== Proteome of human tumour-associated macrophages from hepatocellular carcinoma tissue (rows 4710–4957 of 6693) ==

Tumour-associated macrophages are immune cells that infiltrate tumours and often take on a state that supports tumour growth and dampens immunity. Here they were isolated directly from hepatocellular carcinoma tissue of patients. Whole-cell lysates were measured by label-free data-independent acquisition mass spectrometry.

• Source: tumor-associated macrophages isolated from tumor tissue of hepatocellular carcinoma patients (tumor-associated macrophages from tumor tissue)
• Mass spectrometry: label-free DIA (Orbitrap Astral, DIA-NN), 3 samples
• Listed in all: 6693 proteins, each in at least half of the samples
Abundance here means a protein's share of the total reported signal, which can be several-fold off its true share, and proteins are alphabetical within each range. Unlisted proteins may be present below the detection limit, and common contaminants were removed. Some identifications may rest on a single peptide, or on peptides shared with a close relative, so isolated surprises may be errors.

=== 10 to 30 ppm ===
A0A3B3ISG8 (NADH dehydrogenase [ubiquinone] 1 alpha subcomplex subunit 9, mitochondrial); AAGAB (Alpha- and gamma-adaptin-binding protein p34); ABCB10 (ATP-binding cassette sub-family B member 10, mitochondrial); ABCB7 (Iron-sulfur clusters transporter ABCB7, mitochondrial); ABCB9 (ABC-type oligopeptide transporter ABCB9); ABRAXAS2 (BRISC complex subunit Abraxas 2); ADGB (Androglobin); ADGRL3 (Adhesion G protein-coupled receptor L3); ADI1 (Acireductone dioxygenase); AFDN (Afadin, adherens junction formation factor); AKAP13 (A-kinase anchor protein 13); ANAPC11 (Anaphase promoting complex subunit 11); ANKFY1 (Rabankyrin-5); ANKRD28 (Serine/threonine-protein phosphatase 6 regulatory ankyrin repeat subunit A); AP1S2 (AP-1 complex subunit sigma-2); APOA1 (Apolipoprotein A-I); APOB (Apolipoprotein B); APTX (Aprataxin); ARHGAP10 (Rho GTPase-activating protein 10); ARMC10 (Armadillo repeat-containing protein 10).
ARMCX3 (Armadillo repeat-containing X-linked protein 3); ASPSCR1 (Tether containing UBX domain for GLUT4); ATAD2B (ATPase family AAA domain-containing protein 2B); B4E1Z4 (Complement factor B); B4GAT1 (Beta-1,4-glucuronyltransferase 1); BICRA (BRD4-interacting chromatin-remodeling complex-associated protein); BLOC1S1 (Biogenesis of lysosome-related organelles complex 1 subunit 1); BRD1 (Bromodomain-containing protein 1); BROX (BRO1 domain-containing protein BROX); BTK (Tyrosine-protein kinase BTK); C5orf24 (UPF0461 protein C5orf24); CABIN1 (Calcineurin-binding protein cabin-1); CAMSAP1 (Calmodulin-regulated spectrin-associated protein 1); CARD8 (Caspase recruitment domain-containing protein 8); CASP2 (Caspase-2); CASP4 (Caspase-4); CBFB (Core-binding factor subunit beta); CCDC51 (Mitochondrial potassium channel); CCDC71L (Coiled-coil domain-containing protein 71L); CCNT1 (Cyclin-T1).
CD300A (CMRF35-like molecule 8); CD53 (Leukocyte surface antigen CD53); CD74 (HLA class II histocompatibility antigen gamma chain); CDC27 (Cell division cycle protein 27 homolog); CDK9 (Cyclin-dependent kinase 9); CENPC (Centromere protein C); CFD (Complement factor D); CIAO2B (Cytosolic iron-sulfur assembly component 2B); CNOT1 (CCR4-NOT transcription complex subunit 1); COIL (Coilin); COL9A2 (Collagen alpha-2(IX) chain); COQ3 (Ubiquinone biosynthesis O-methyltransferase, mitochondrial); COX11 (Cytochrome c oxidase assembly protein COX11, mitochondrial); CTNNA2 (Catenin alpha-2); CYB5R2 (NADH-cytochrome b5 reductase 2); CYP27B1 (25-hydroxyvitamin D-1 alpha hydroxylase, mitochondrial); DDX19B (ATP-dependent RNA helicase DDX19B); DENND10P1 (Putative DENN domain-containing protein 10 B); DGAT1 (Diacylglycerol O-acyltransferase 1); DHDDS (Dehydrodolichyl diphosphate synthase complex subunit DHDDS).
DHRS1 (Dehydrogenase/reductase SDR family member 1); DHRS7B (Dehydrogenase/reductase SDR family member 7B); DNASE1L1 (Deoxyribonuclease-1-like 1); DOK1 (Docking protein 1); DUS2 (tRNA-dihydrouridine(20) synthase [NAD(P)+]-like); DUS3L (tRNA-dihydrouridine(47) synthase [NAD(P)(+)]-like); DUSP11 (RNA/RNP complex-1-interacting phosphatase); E2F4 (Transcription factor E2F4); EBAG9 (Receptor-binding cancer antigen expressed on SiSo cells); EBI3 (Interleukin-27 subunit beta); EEPD1 (Endonuclease/exonuclease/phosphatase family domain-containing protein 1); EIF2B5 (Translation initiation factor eIF2B subunit epsilon); ELL (RNA polymerase II elongation factor ELL); EP400 (E1A-binding protein p400); EPB41L1 (Erythrocyte membrane protein band 4.1 like 1); EPDR1 (Mammalian ependymin-related protein 1); EZH1 (Histone-lysine N-methyltransferase EZH1); FAR1 (Fatty acyl-CoA reductase 1); FBRS (Fibrosin); FGFR1OP2 (FGFR1 oncogene partner 2).
FLNC (Filamin C); FOSL2 (Fos-related antigen 2); FOXC1 (Forkhead box protein C1); GALNT1 (Polypeptide N-acetylgalactosaminyltransferase 1); GGPS1 (Geranylgeranyl pyrophosphate synthase); GIPC3 (PDZ domain-containing protein GIPC3); GLT8D1 (Glycosyltransferase 8 domain-containing protein 1); GLUL (Glutamine synthetase); GMIP (GEM-interacting protein); GNAS (Guanine nucleotide-binding protein G(s) subunit alpha); GOLGA1 (Golgin subfamily A member 1); GOLGA7 (Golgin subfamily A member 7); GSK3A (Glycogen synthase kinase-3 alpha); GTF3C1 (General transcription factor 3C polypeptide 1); HGFAC (Hepatocyte growth factor activator serine protease); HLA-DRB1 (HLA class II histocompatibility antigen, DRB1 beta chain); HOOK3 (Protein Hook homolog 3); IGFBP4 (Insulin-like growth factor-binding protein 4); IL10RB (Interleukin-10 receptor subunit beta); ILRUN (Protein ILRUN).
INPPL1 (Phosphatidylinositol 3,4,5-trisphosphate 5-phosphatase 2); INTS1 (Integrator complex subunit 1); IQGAP3 (Ras GTPase-activating-like protein IQGAP3); IQSEC1 (IQ motif and SEC7 domain-containing protein 1); IRS2 (Insulin receptor substrate 2); ITGA6 (Integrin alpha-6); J3KR12 (Uncharacterized protein); KDM2B (Lysine-specific demethylase 2B); LIG4 (DNA ligase 4); LIMD1 (LIM domain-containing protein 1); LRRC40 (Leucine-rich repeat-containing protein 40); LRRC57 (Leucine-rich repeat-containing protein 57); LRRFIP2 (Leucine-rich repeat flightless-interacting protein 2); LSM5 (U6 snRNA-associated Sm-like protein LSm5); MEA1 (Male-enhanced antigen 1); MED6 (Mediator of RNA polymerase II transcription subunit 6); MFGE8 (Lactadherin); MGA (MAX dimerization protein MGA); MICU2 (Calcium uptake protein 2, mitochondrial); MIOS (GATOR2 complex protein MIOS).
MLLT1 (Protein ENL); MPV17L2 (Mpv17-like protein 2); MR1 (Major histocompatibility complex class I-related protein 1); MRI1 (Methylthioribose-1-phosphate isomerase); MROH1 (Maestro heat-like repeat-containing protein family member 1); MRPS15 (Small ribosomal subunit protein uS15m); MTRF1 (Peptide chain release factor 1, mitochondrial); MZT2A (Mitotic-spindle organizing protein 2A); NCOA7 (Nuclear receptor coactivator 7); NDST1 (Bifunctional heparan sulfate N-deacetylase/N-sulfotransferase 1); NECTIN3 (Nectin-3); NEPRO (Nucleolus and neural progenitor protein); NF1 (Neurofibromin); NMD3 (60S ribosomal export protein NMD3); NOM1 (Nucleolar MIF4G domain-containing protein 1); NRBF2 (Nuclear receptor-binding factor 2); NRBP1 (Nuclear receptor-binding protein); NSMCE4A (Non-structural maintenance of chromosomes element 4 homolog A); NXT2 (NTF2-related export protein 2); OR1D4 (Olfactory receptor 1D4).
ORC3 (Origin recognition complex subunit 3); PAXBP1 (PAX3- and PAX7-binding protein 1); PCID2 (PCI domain-containing protein 2); PCNT (Pericentrin); PDK2 ([Pyruvate dehydrogenase (acetyl-transferring)] kinase isozyme 2, mitochondrial); PDK3 ([Pyruvate dehydrogenase (acetyl-transferring)] kinase isozyme 3, mitochondrial); PFN3 (Profilin-3); PGLYRP2 (N-acetylmuramoyl-L-alanine amidase); PIGT (GPI-anchor transamidase component PIGT); PIN4 (Peptidyl-prolyl cis-trans isomerase NIMA-interacting 4); PIP4P2 (Type 2 phosphatidylinositol 4,5-bisphosphate 4-phosphatase); PKN1 (Serine/threonine-protein kinase N1); PLXDC2 (Plexin domain-containing protein 2); PNOC (Prepronociceptin); POLD1 (DNA polymerase delta catalytic subunit); POLE4 (DNA polymerase epsilon subunit 4); POLR2K (DNA-directed RNA polymerases I, II, and III subunit RPABC4); PPM1B (Protein phosphatase 1B); PPOX (Protoporphyrinogen oxidase); PPP2R5D (Serine/threonine-protein phosphatase 2A 56 kDa regulatory subunit delta isoform).
PRAG1 (Inactive tyrosine-protein kinase PRAG1); PRDM10 (PR domain zinc finger protein 10); PRKAB1 (5'-AMP-activated protein kinase subunit beta-1); PUS7 (Pseudouridylate synthase 7 homolog); RAB24 (Ras-related protein Rab-24); RABAC1 (Prenylated Rab acceptor protein 1); RABEP2 (Rab GTPase-binding effector protein 2); RAI14 (Ankycorbin); RANBP9 (Ran-binding protein 9); RBM15B (Putative RNA-binding protein 15B); RBM23 (Probable RNA-binding protein 23); RNF149 (E3 ubiquitin-protein ligase RNF149); RPUSD4 (Pseudouridylate synthase RPUSD4, mitochondrial); RSPRY1 (RING finger and SPRY domain-containing protein 1); RWDD1 (RWD domain-containing protein 1); SAR1B (Small COPII coat GTPase SAR1B); SCAMP2 (Secretory carrier-associated membrane protein 2); SCYL1 (N-terminal kinase-like protein); SETD2 (Histone-lysine N-methyltransferase SETD2); SETMAR (Histone-lysine N-methyltransferase SETMAR).
SFXN4 (Sideroflexin-4); SGPP1 (Sphingosine-1-phosphate phosphatase 1); SIK2 (Serine/threonine-protein kinase SIK2); SLAIN2 (SLAIN motif-containing protein 2); SLC12A9 (Solute carrier family 12 member 9); SLC25A19 (Mitochondrial thiamine pyrophosphate carrier); SLC25A23 (Mitochondrial adenyl nucleotide antiporter SLC25A23); SLC25A4 (ADP/ATP translocase 1); SLC27A1 (Long-chain fatty acid transport protein 1); SLC27A3 (Long-chain fatty acid transport protein 3); SLC29A3 (Equilibrative nucleoside transporter 3); SLC30A6 (Zinc transporter 6); SLC33A1 (Acetyl-coenzyme A transporter 1); SLC35E1 (Solute carrier family 35 member E1); SLC39A7 (Zinc transporter SLC39A7); SLIT1 (Slit homolog 1 protein); SNCA (Alpha-synuclein); SNRPN (Small nuclear ribonucleoprotein-associated protein N); SOAT1 (Sterol O-acyltransferase 1); SPP2 (Secreted phosphoprotein 24).
SPTY2D1 (Protein SPT2 homolog); SRA1 (Steroid receptor RNA activator 1); SRPK1 (SRSF protein kinase 1); SULT1A2 (Sulfotransferase 1A2); SYNE3 (Nesprin-3); SYNJ2BP (Synaptojanin-2-binding protein); TAF1 (Transcription initiation factor TFIID subunit 1); TAF8 (Transcription initiation factor TFIID subunit 8); TAOK3 (Serine/threonine-protein kinase TAO3); TCEAL3 (Transcription elongation factor A protein-like 3); TENT2 (Poly(A) RNA polymerase GLD2); TIMM21 (Mitochondrial import inner membrane translocase subunit Tim21); TKFC (Triokinase/FMN cyclase); TMED8 (Protein TMED8); TMEM214 (Transmembrane protein 214); TMEM63B (Mechanosensitive cation channel TMEM63B); TMUB1 (Transmembrane and ubiquitin-like domain-containing protein 1); TNIP1 (TNFAIP3-interacting protein 1); TOGARAM2 (TOG array regulator of axonemal microtubules protein 2); TRABD (TraB domain-containing protein).
TRAPPC1 (Trafficking protein particle complex subunit 1); TRUB2 (Pseudouridylate synthase TRUB2, mitochondrial); TSPYL1 (Testis-specific Y-encoded-like protein 1); TTC33 (Tetratricopeptide repeat protein 33); TUBB1 (Tubulin beta-1 chain); TYMS (Thymidylate synthase); UBAC2 (Ubiquitin-associated domain-containing protein 2); UBE4A (Ubiquitin conjugation factor E4 A); UBL4A (Ubiquitin-like protein 4A); UBL7 (Ubiquitin-like protein 7); URI1 (Unconventional prefoldin RPB5 interactor 1); USP4 (Ubiquitin carboxyl-terminal hydrolase 4); UXT (Protein UXT); VAV1 (Proto-oncogene vav); VIPAS39 (Spermatogenesis-defective protein 39 homolog); VPS11 (Vacuolar protein sorting-associated protein 11 homolog); WAPL (Wings apart-like protein homolog); WDR44 (WD repeat-containing protein 44); WDR48 (WD repeat-containing protein 48); XPO5 (Exportin-5).
YBEY (Endoribonuclease YbeY); YEATS2 (YEATS domain-containing protein 2); YIF1A (Protein YIF1A); YIPF5 (Protein YIPF5); ZBTB7B (Zinc finger and BTB domain-containing protein 7B); ZNF12 (Zinc finger protein 12); ZNF280C (Zinc finger protein 280C); ZNF740 (Zinc finger protein 740).